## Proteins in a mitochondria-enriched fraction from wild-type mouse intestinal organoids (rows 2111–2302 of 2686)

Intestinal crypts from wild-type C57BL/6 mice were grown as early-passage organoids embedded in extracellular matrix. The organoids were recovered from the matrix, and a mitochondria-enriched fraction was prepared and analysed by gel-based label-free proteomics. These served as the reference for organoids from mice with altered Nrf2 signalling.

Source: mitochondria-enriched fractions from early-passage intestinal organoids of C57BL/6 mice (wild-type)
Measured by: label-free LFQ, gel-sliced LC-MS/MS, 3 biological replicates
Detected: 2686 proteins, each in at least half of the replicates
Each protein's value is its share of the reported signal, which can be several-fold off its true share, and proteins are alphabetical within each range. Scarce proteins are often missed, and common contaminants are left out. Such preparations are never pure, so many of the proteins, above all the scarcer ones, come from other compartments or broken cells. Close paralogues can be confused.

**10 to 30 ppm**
Aaas [P58742]
Abhd16a [Q9Z1Q2]
Acot4 [Q8BWN8]
Agfg1 [Q8K2K6]
Agmo [Q8BS35]
Agpat1 [O35083]
Agpat5 [Q9D1E8]
Ahcyl1 [Q80SW1]
Ap1m1 [P35585]
Arhgap12 [Q8C0D4]
Armh3 [Q6PD19]
Atp6v1g1 [Q9CR51]
Atp8a1 [P70704]
Atp9a [O70228]
Bcar1 [Q61140]
Bmp2k [Q91Z96]
Camk1d [Q8BW96]
Capn5 [O08688]
Cc2d1b [Q8BRN9]
Cd36 [Q08857]
Cdipt [Q8VDP6]
Chmp2a [Q9DB34]
Clcn3 [P51791]
Clpb [Q60649]
Cmc1 [Q9CPZ8]
Cmtm6 [Q9CZ69]
Cnot9 [Q9JKY0]
Cog6 [Q8R3I3]
Comtd1 [Q8BIG7]
Cops6 [O88545]
Coq4 [Q8BGB8]
Cox7a2l [Q61387]
Cpsf6 [Q6NVF9]
Ctnnbl1 [Q9CWL8]
Cul4b [A2A432]
Cux1 [P70403]
Cyp4v2 [Q9DBW0]
Cystm1 [Q8K353]
Degs2 [Q8R2F2]
Dhcr24 [Q8VCH6]
Dhx30 [Q99PU8]
Dynlt1 [P51807]
Edf1 [Q9JMG1]
Ehd4 [Q9EQP2]
Enpp3 [Q6DYE8]
Entpd2 [O55026]
Exoc3 [Q6KAR6]
Exoc7 [O35250]
Fam210a [Q8BGY7]
Fam91a1 [Q3UVG3]
Fam98c [E9PYD1]
Fdft1 [P53798]
Fmr1 [P35922]
Gaa [P70699]
Galk1 [Q9R0N0]
Galm [Q8K157]
Gdpd2 [Q9ESM6]
Gnpat [P98192]
Gpam [Q61586]
Gpx1 [P11352]
Grtp1 [Q9D3N8]
Gsk3b [Q9WV60]
Gss [P51855]
Gusb [P12265]
Hagh [Q99KB8]
Hnf4g [Q9WUU6]
Hnrnpul2 [Q00PI9]
Hook2 [Q7TMK6]
Hp1bp3 [Q3TEA8]
Hspa4l [P48722]
Htt [P42859]
Ide [Q9JHR7]
Ilf2 [Q9CXY6]
Inppl1 [Q6P549]
Iqgap3 [F8VQ29]
Itch [Q8C863]
Itpa [Q9D892]
Lmtk2 [Q3TYD6]
M6pr [P24668]
Manba [Q8K2I4]
Map2k3 [O09110]
Marchf5 [Q3KNM2]
Mmab [Q9D273]
Mrpl10 [Q3TBW2]
Mrpl16 [Q99N93]
Mrpl27 [Q99N92]
Mrpl4 [Q9DCU6]
Mrpl41 [Q9CQN7]
Mrpl44 [Q9CY73]
Mrpl49 [Q9CQ40]
Mrpl9 [Q99N94]
Mrps2 [Q924T2]
Mrps26 [Q80ZS3]
Mrps28 [Q9CY16]
Mrps5 [Q99N87]
Mrps9 [Q9D7N3]
Mtm1 [Q9Z2C5]
Mtpap [Q9D0D3]
Myadm [O35682]
Mydgf [Q9CPT4]
Naxd [Q9CZ42]
Necap2 [Q9D1J1]
Nfu1 [Q9QZ23]
Nipsnap2 [O55126]
Nop2 [Q922K7]
Nr3c1 [P06537]
Nrbp1 [Q99J45]
Nsun2 [Q1HFZ0]
Nup98 [Q6PFD9]
Odr4 [Q4PJX1]
Oga [Q9EQQ9]
Osgep [Q8BWU5]
Parl [Q5XJY4]
Pde3a [Q9Z0X4]
Pecr [Q99MZ7]
Pepd [Q11136]
Pex3 [Q9QXY9]
Pex5 [O09012]
Pigg [D3Z4I0]
Pigk [Q9CXY9]
Pik3r4 [Q8VD65]
Pkn1 [P70268]
Plcg2 [Q8CIH5]
Pnp2 [Q9D8C9]
Pold2 [O35654]
Polr1c [P52432]
Polr2a [P08775]
Polrmt [Q8BKF1]
Ppox [P51175]
Ppp4r1 [Q8K2V1]
Prkra [Q9WTX2]
Prmt5 [Q8CIG8]
Prom1 [O54990]
Psmb10 [O35955]
Pstpip2 [Q99M15]
Qsox2 [Q3TMX7]
Rab27b [Q99P58]
Rab35 [Q6PHN9]
Rab5b [P61021]
Rab9a [Q9R0M6]
Rars2 [Q3U186]
Rbm8a [Q9CWZ3]
Ripk1 [Q60855]
Rnaset2b/Rnaset2a [C0HKG6]
Rnpep [Q8VCT3]
Rragd [Q7TT45]
Scd2/Scd3 [P13011]
Scpep1 [Q920A5]
Sdr39u1 [Q5M8N4]
Septin2 [P42208]
Sh2d4a [Q9D7V1]
Slc25a42 [Q8R0Y8]
Slirp [Q9D8T7]
Smpd4 [Q6ZPR5]
Snrpf [P62307]
Snw1 [Q9CSN1]
Snx27 [Q3UHD6]
Soat2 [O88908]
Sorl1 [O88307]
Spart [Q8R1X6]
Srrm1 [Q52KI8]
Ssh3 [Q8K330]
Ssrp1 [Q08943]
Sypl [D6RFU9]
Tbc1d5 [Q80XQ2]
Tha1 [Q6XPS7]
Timmdc1 [Q8BUY5]
Tm7sf2 [Q71KT5]
Tmed5 [Q9CXE7]
Tmem254 [P0DN89]
Tmem259 [Q8CIV2]
Tmem43 [Q9DBS1]
Trappc11 [B2RXC1]
Trip11 [E9Q512]
Trip13 [Q3UA06]
Ttc27 [Q8CD92]
Txnrd1 [Q9JMH6]
Tyw1 [Q8BJM7]
Uap1l1 [Q3TW96]
Uba5 [Q8VE47]
Ubap2 [Q91VX2]
Ubxn4 [Q8VCH8]
Ufc1 [Q9CR09]
Urod [P70697]
Usp15 [Q8R5H1]
Vps28 [Q9D1C8]
Vti1a [O89116]
Washc5 [Q8C2E7]
Xpo4 [Q9ESJ0]
Yars1 [Q91WQ3]
Yif1b [Q9CX30]
Yipf3 [Q3UDR8]